## Schizosaccharomyces pombe DNA-directed RNA polymerase II subunit rpb4 (rpb4)

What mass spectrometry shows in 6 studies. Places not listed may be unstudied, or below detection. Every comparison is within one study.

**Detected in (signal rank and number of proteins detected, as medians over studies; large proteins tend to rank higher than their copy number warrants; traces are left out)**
• cultured cells — rank 1500 of 2400 (3 studies, 1200 to 1600)

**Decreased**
• phosphate-free medium for 8 h vs before starvation, in Schizosaccharomyces pombe whole-cell lysates: 1.3×
• phosphate-free medium for 12 h vs before starvation, in Schizosaccharomyces pombe whole-cell lysates: 1.4×
• phosphate-free medium for 24 h vs before starvation, in Schizosaccharomyces pombe whole-cell lysates: 1.6×
• phosphate starvation for 12 h vs phosphate-replete medium, in culture medium of Schizosaccharomyces pombe cells grown in defined synthetic medium for 12 h: 1.6× (n=3)

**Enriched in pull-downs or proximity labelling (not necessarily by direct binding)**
• GFP-CENP-A (Cnp1) pull-down vs untagged control, in anti-GFP pull-downs of MNase-solubilized chromatin from fission yeast cells: 7.3× (n=4)
• Ino80-3HA pull-down vs untagged control, in anti-HA pull-downs from fission yeast cells: quantified only in Ino80-HA bait (n=3)